Homo sapiens PIGQ – Phosphatidylinositol N-acetylglucosaminyltransferase subunit Q

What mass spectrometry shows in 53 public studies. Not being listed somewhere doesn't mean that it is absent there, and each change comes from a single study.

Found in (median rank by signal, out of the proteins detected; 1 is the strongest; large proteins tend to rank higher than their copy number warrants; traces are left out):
D283 Med cells | #2600 of 9600 (1 study)
LNCaP cells | #3200 of 8800 (1 study)
H441 cells | #3700 of 7600 (1 study)
jejunal enteroids | #3500 of 6700 (1 study)
N/TERT-1 keratinocytes | #3600 of 6900 (1 study)
synovial fibroblasts | #3400 of 6000 (1 study)
NCI-H660 cells | #4400 of 9500 (1 study)
organotypic epidermis | #3700 of 6700 (1 study)
monocyte-derived macrophages | #3500 of 5700 (1 study)
HEK293 cells | #4100 of 7500 (3 studies, 2900 to 4900)
PEO1 cells | #3800 of 6300 (1 study)
vertebra bone marrow | #3800 of 5400 (1 study)
proximal tubular epithelial cells | #4200 of 6400 (1 study)
OVCAR-3 cells | #4500 of 7300 (1 study)
Ishikawa cells | #4600 of 6800 (1 study)
prostate cancer cells | #5600 of 9600 (1 study)
IMR-90 cells | #5200 of 8500 (1 study)
valve interstitial cells | #5000 of 7600 (1 study)
skin organoid epidermis | #4900 of 7100 (1 study)
OV231 cells | #5000 of 7200 (1 study)
SK-MEL-2 cells | #5300 of 8000 (1 study)
kidney tubular epithelial cells | #5800 of 9200 (1 study)
MCF7 cells | #5400 of 7800 (3 studies, 5100 to 5400)
U2OS cells | #5800 of 8700 (1 study)
PC-3 cells | #6000 of 9000 (1 study)
cultured cancer cells | #5800 of 8300 (1 study)
lentoid bodies | #6000 of 8700 (1 study)
MDA-MB-468 cells | #7300 of 11000 (1 study)
Merkel cell carcinoma xenograft tumor (Homo sapiens with Mus musculus) | #7300 of 11000 (1 study)

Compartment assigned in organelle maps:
golgi apparatus | SGBS adipocytes
endoplasmic reticulum | iNeurons

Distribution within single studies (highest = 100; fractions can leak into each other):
HCC1419 cells 100, T47D cells 83, MCF7 cells 76, HCC38 cells 69, down to SUM149PT cells 45
PEER cells 100, MOLT-16 cells 90, MOLT-17 cells 88, COG-LL-402h cells 82, down to MN-60 cells 34

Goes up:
human A549-ACE2 cells | DZNep vs vehicle, mock-infected | quantified only in mock DZNep (n=4)
brain microvessels isolated from post-mortem human cortex | development group (neonates and infants) vs children and adults | 3.1-fold (n=10)
cultured human cells (FamB set) | Torin plus ATR inhibitor vs Torin alone | 1.5-fold (n=4)
embryoid bodies differentiated from human hi12 iPSCs vs human hi12 induced pluripotent stem cells | embryoid bodies vs iPSCs | 1.6-fold (n=3)
mitoplasts from human HEK293 cells | ATPAF1, ATPAF2 and FMC1 triple knockout vs wild type | 1.6-fold (n=2)
human HT-1080 fibrosarcoma cells | RSL3 vs vehicle (DMSO) | 1.5-fold (n=3)
H9 human embryonic stem cells differentiating into induced neurons by NGN2 induction | day 1 vs day 0 of neuronal differentiation | 1.4-fold (n=2)
H9 human embryonic stem cells differentiating into induced neurons by NGN2 induction | day 2 vs day 0 of neuronal differentiation | 1.7-fold (n=2)
H9 human embryonic stem cells differentiating into induced neurons by NGN2 induction | day 4 vs day 0 of neuronal differentiation | 1.4-fold (n=2)
H9 human embryonic stem cells differentiating into induced neurons by NGN2 induction | day 6 vs day 0 of neuronal differentiation | 1.5-fold (n=2); this study has 2 more such comparisons
human H9 embryonic stem cell-derived induced neurons at day 20 of differentiation | ATG12 knockout vs wild type | 1.4-fold (n=4)
human iPSC-derived cells carrying doxycycline-inducible NGN2, cultured feeder-free | day 7 of neuronal induction vs undifferentiated iPSCs | 1.7-fold (n=3)
human iPSC-derived cells carrying doxycycline-inducible NGN2, cultured feeder-free | day 14 of neuronal induction vs undifferentiated iPSCs | 1.8-fold (n=3)
human KOLF2.1J iPSCs differentiated into neurons in culture | day 7 of neuronal differentiation vs undifferentiated iPSCs | 1.7-fold (n=5)
human KOLF2.1J iPSCs differentiated into neurons in culture | day 10 of neuronal differentiation vs undifferentiated iPSCs | 1.5-fold (n=5)
human KOLF2.1J iPSCs differentiated into neurons in culture | day 14 of neuronal differentiation vs undifferentiated iPSCs | 1.7-fold (n=5)
human KOLF2.1J iPSCs differentiated into neurons in culture | day 21 of neuronal differentiation vs undifferentiated iPSCs | 2-fold (n=5)
human Ff-I01 iPSCs differentiated into hepatocyte-like cells in 2D culture | day 4 of differentiation vs day 0 iPSCs | 2.1-fold (n=2)
human Ff-I01 iPSCs differentiated into hepatocyte-like cells in 2D culture | day 7 of differentiation vs day 0 iPSCs | 2.4-fold (n=3)
human Ff-I01 iPSCs differentiated into hepatocyte-like cells in 2D culture | day 9 of differentiation vs day 0 iPSCs | 3.1-fold (n=3)
human Ff-I01 iPSCs differentiated into hepatocyte-like cells in 2D culture | day 11 of differentiation vs day 0 iPSCs | 2.8-fold (n=3); this study has 3 more such comparisons
human jejunal enteroids derived from adult stem cells | apical-out suspension culture vs Matrigel culture, both in differentiation medium for 6 days | 5.2-fold (n=4)
human SH-SY5Y neuroblastoma cells | differentiated vs undifferentiated, wild type | 3-fold (n=3)
human naive pluripotent stem cells differentiated in 2D culture toward trophectoderm | 2% DMSO vs N2B27 medium without DMSO | 1.5-fold

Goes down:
human A1847 ovarian cancer cells | thalidomide-degrader-resistant vs parental | 1.7-fold (n=4)
primary human brain astrocytes cultured from healthy cortical tissue | SARS-CoV-2 infection vs mock | 1.5-fold (n=3)
human HEK293T cells | chronic heat stress 39 °C for 1 day vs 37 °C, wild type | 2.3-fold (n=3)
human HEK293T cells | chronic heat stress 39 °C for 4 days vs 37 °C, wild type | 1.6-fold (n=3)
human HEK293T cells | chronic heat stress 39 °C for 1 day vs 37 °C, Hsp90α knockout | 1.5-fold (n=3)
human HEK293T cells | chronic heat stress 39 °C for 4 days vs 37 °C, Hsp90α knockout | 2.2-fold (n=3)
proliferative early-passage human IMR90 lung fibroblasts | Inflachromene (5 days) vs untreated | 1.5-fold (n=3)
induced hepatocytes differentiated from human iPSCs in culture vs human induced pluripotent stem cells | induced hepatocytes vs iPSCs, both control | 1.9-fold (n=5)
human PSN1 pancreatic cancer cells | JNJ-64619178 plus indisulam (96 h) vs DMSO | 2.2-fold (n=8)
in vitro differentiated human SGBS adipocytes | 10 µM TBBPA vs DMSO (8 days) | 2.7-fold (n=4)
human U251 glioblastoma cells under continuous temozolomide treatment | temozolomide for 21 days vs untreated | 2.3-fold (n=5)

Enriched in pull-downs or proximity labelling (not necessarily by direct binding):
GFP-Trap pull-downs from lentivirally transduced human HUVECs | mEGFP-SEC22B pull-down vs mEGFP alone pull-down | quantified only in SEC22B-GFP (n=3)
streptavidin pull-downs from human cells with doxycycline-induced NRAS Q61R expression after 14 days of senescence induction | 673A-MA probe pull-down vs DMSO no-probe control | quantified only in 673A-MA probe (n=4)